**Glycine max LOC100809668 – Enoyl reductase (ER) domain-containing protein**

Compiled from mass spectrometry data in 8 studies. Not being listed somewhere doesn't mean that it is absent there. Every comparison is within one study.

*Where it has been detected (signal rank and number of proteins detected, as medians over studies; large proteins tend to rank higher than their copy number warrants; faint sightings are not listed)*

root [rank 150 of 5500 (1 study)]
seed [rank 380 of 3500 (1 study)]
alternative protein food [rank 470 of 4300 (1 study)]
miso (microbial community with Glycine max) [rank 260 of 1200 (1 study)]
radicle [rank 590 of 3100 (1 study)]
tofu [rank 450 of 1300 (1 study)]
leaf [rank 800 of 1900 (3 studies, 720 to 1400)]
tempeh (microbial community with Glycine max) [rank 610 of 1100 (1 study)]